== Lipid changes in calcific versus mildly diseased regions of tricuspid aortic valves from women (rows 1–132 of 264) ==

Calcific regions of tricuspid aortic valves from women operated on for severe aortic stenosis were compared with mildly diseased regions of the same kind of valve. Calcification in the valve involves osteoblast-like transformation of interstitial cells and deposition of calcium phosphate. Lipids were quantified per milligram of wet tissue against internal standards by reversed-phase LC-MS.

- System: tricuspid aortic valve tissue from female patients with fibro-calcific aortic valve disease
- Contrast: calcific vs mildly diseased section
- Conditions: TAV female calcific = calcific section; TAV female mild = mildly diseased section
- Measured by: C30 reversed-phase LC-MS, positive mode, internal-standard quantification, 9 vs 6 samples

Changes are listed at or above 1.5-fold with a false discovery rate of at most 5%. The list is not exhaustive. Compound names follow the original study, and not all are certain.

Of 475 compounds compared, 253 were higher and 11 lower in “TAV female calcific” than in “TAV female mild”.

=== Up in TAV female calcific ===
molecule,fold change,same direction in,q
Cer 18:1;O/26:1,24x,9/9,2e-06
Cer 17:0;O/24:0,16x,9/9,3e-06
LPC O-20:0,15x,9/9,1e-06
Hex1Cer 32:1;O2,15x,9/9,1e-05
Cer 18:0;O/24:1,14x,9/9,1e-06
LPC 22:4,14x,9/9,1e-06
Cer 33:1;O2,13x,9/9,1e-06
LPC O-16:0,13x,9/9,1e-06
LPC O-18:0,13x,9/9,1e-06
Cer 18:0;O/24:0,11x,9/9,1e-06
Hex3Cer 32:1;O2,11x,9/9,2e-05
CE 17:1,11x,9/9,2e-05
Cer 20:0;O/22:0,11x,9/9,0.0001
Cer 19:0;O/24:0,11x,9/9,3e-05
Hex2Cer 18:2;O2/22:0,11x,9/9,3e-05
Cer 18:0;O/23:0,11x,9/9,9e-05
Cer 18:2;O2/14:0,10x,9/9,2e-05
CE 22:4,10x,9/9,2e-06
Cer 18:0;O/22:0,10x,9/9,2e-06
Cer 18:0;O/20:0,10x,9/9,1e-05
LPC 20:2,10x,9/9,2e-06
CE 24:4,10x,9/9,0.0003
Cer 18:1;O/24:0,9.9x,9/9,1e-06
LPC P-18:0,9.8x,9/9,1e-06
Hex1Cer 18:1;O2/25:0,9.7x,9/9,5e-05
Hex1Cer 33:1;O2,9.7x,9/9,0.0001
LPC 22:5,9.3x,9/9,2e-06
Cer 18:1;O/23:0,9.3x,9/9,2e-06
SM 52:3;O3,9.1x,9/9,8e-05
Cer 18:1;O/24:1,9x,9/9,1e-06
Cer 16:1;O2/24:2,8.9x,9/9,0.0004
CE 18:0,8.8x,9/9,1e-06
Hex2Cer 18:2;O2/16:0,8.7x,9/9,1e-06
LPC 20:3,8.6x,9/9,4e-06
SM 54:2;O3,8.5x,9/9,0.0007
SM 32:0;O3,8.4x,9/9,0.0002
SM 35:1;O3,7.9x,9/9,2e-05
Cer 18:1;O/22:0,7.6x,9/9,1e-06
LPC 17:1,7.6x,9/9,1e-05
LPC 18:2,7.5x,9/9,1e-06
SM 34:0;O4,7.4x,9/9,3e-06
Hex1Cer 42:1;O2,7.3x,9/9,8e-06
SM 52:2;O3,7.1x,9/9,4e-05
SM 50:2;O3,7.1x,9/9,5e-05
TG 59:7,7x,9/9,0.0009
TG 57:9,7x,9/9,0.0006
LPC 18:1,6.8x,9/9,1e-06
Hex1Cer 41:1;O2,6.8x,9/9,6e-06
SM 34:2;O3,6.7x,9/9,1e-06
LPC 24:1,6.7x,9/9,2e-05
LPC 18:0,6.6x,9/9,1e-06
Cer 44:3;O2,6.6x,9/9,1e-05
LPC 20:1,6.6x,9/9,1e-06
LPC 22:6,6.5x,9/9,5e-06
LPC 20:0,6.5x,9/9,1e-06
SM 28:1;O2,6.5x,9/9,0.0006
Cer 17:0;O3/24:0,6.4x,9/9,1e-05
LPC 20:4,6.3x,9/9,4e-06
Cer 18:0;O/16:0,6.2x,9/9,2e-05
SM 44:4;O2,6.1x,9/9,1e-06
Cer 39:1;O2,6.1x,9/9,1e-05
SM 32:1;O3,6x,9/9,2e-06
LPC P-16:0,5.9x,9/9,1e-06
SM 34:1;O3,5.8x,9/9,2e-06
SM 34:3;O2,5.8x,9/9,8e-06
Cer 18:0;O4/24:0,5.8x,9/9,3e-05
Cer 17:0;O3/24:1,5.5x,9/9,2e-05
SM 33:1;O3,5.5x,9/9,9e-06
SM 34:2;O2,5.4x,9/9,1e-06
Cer 17:1;O2/24:1,5.4x,9/9,2e-05
Hex2Cer 18:1;O2/24:0,5.4x,9/9,0.0002
LPC 17:0,5.4x,9/9,7e-06
Cer 34:1;O2,5.3x,9/9,2e-05
LPC 16:1,5.3x,9/9,3e-06
CE 18:3,5.3x,9/9,2e-06
Cer 18:2;O2/16:0,5.3x,9/9,8e-06
GM3 34:2;O2,5.2x,9/9,0.0003
Cer 19:1;O2/22:0,5.1x,9/9,0.0001
Cer 18:1;O2/22:0,5.1x,9/9,3e-05
CE 24:5,5.1x,9/9,0.002
Cer 35:1;O2,5x,9/9,0.0003
Cer 18:1;O2/26:1,5x,9/9,3e-05
CE 16:1,5x,9/9,2e-05
Cer 18:1;O2/20:0,5x,9/9,0.0001
LPC 14:0,5x,9/9,3e-06
CE 20:3,5x,9/9,1e-05
Hex1Cer 18:1;O2/22:0,5x,9/9,2e-05
SM 42:3;O3,4.9x,9/9,1e-05
LPC 16:0,4.9x,9/9,1e-06
CE 20:5,4.8x,9/9,6e-06
SM 44:3;O2,4.8x,9/9,2e-06
Hex1Cer 38:1;O2,4.8x,9/9,3e-05
Cer 18:2;O2/24:2,4.8x,9/9,2e-05
CE 22:5,4.7x,9/9,2e-06
Cer 18:1;O2/25:1,4.7x,9/9,4e-05
Cer 16:1;O2/24:0,4.6x,9/9,2e-05
Cer 16:1;O2/24:1,4.6x,9/9,3e-05
Cer 18:1;O2/24:0,4.6x,9/9,2e-05
Cer 18:1;O2/22:2,4.6x,9/9,3e-05
SM 32:1;O2,4.5x,9/9,2e-06
Cer 18:1;O/20:0,4.5x,9/9,3e-05
Cer 16:1;O2/22:0,4.4x,9/9,0.0001
SM 32:2;O2,4.4x,9/9,5e-06
Hex2Cer 18:1;O2/24:2,4.3x,9/9,0.0002
Cer 18:2;O2/22:0,4.2x,9/9,5e-05
Cer 19:1;O2/24:0,4.2x,9/9,0.0001
Cer 18:2;O2/24:0,4.2x,9/9,7e-06
Cer 18:2;O2/20:0,4.2x,9/9,0.0003
Cer 18:1;O2/26:0,4.1x,9/9,8e-05
SM 34:1;O4,4.1x,9/9,0.003
CE 22:6,4.1x,9/9,6e-06
LPE 18:2,4.1x,9/9,6e-05
SM 33:2;O2,4.1x,9/9,7e-06
SM 33:1;O2,4.1x,9/9,1e-05
Cer 18:0;O2/16:0,4.1x,9/9,0.0005
Cer 19:1;O2/24:1,4x,9/9,0.0001
Hex2Cer 18:1;O2/18:0,4x,9/9,0.001
CE 16:0,4x,9/9,4e-06
SM 32:0;O2,3.9x,9/9,2e-05
SM 33:0;O2,3.9x,9/9,7e-05
SM 34:0;O3,3.9x,9/9,3e-05

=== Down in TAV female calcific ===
metabolite,fold change,same direction in,q
TG 34:0,2.9x,8/9,0.005
PS 18:1_20:1,2.5x,9/9,0.003
PE P-18:0_20:5,2.3x,9/9,0.002
PS 18:1_22:1,2.3x,9/9,0.005
LPS 18:1,2.2x,9/9,0.01
PE P-18:0_18:1,1.8x,9/9,0.01
PE P-18:0_20:4,1.8x,9/9,0.006
PS 18:0_22:5,1.7x,9/9,0.008
PS 18:0_20:4,1.7x,9/9,0.009
PE P-18:0_22:5,1.6x,9/9,0.03
PS 18:0_20:3,1.6x,9/9,0.05

Ceramides, hexosylceramides and lysophosphatidylcholines, including ether-linked LPC O-16:0 and LPC O-18:0, rise sharply. This is consistent with processing of retained lipoproteins by phospholipase A2 and sphingomyelinase. Phosphatidylserines such as PS 18:1_20:1 and PS 18:1_22:1 and several plasmalogen PEs decrease, which may reflect tissue degeneration or the involvement of anionic phospholipids in mineral deposition.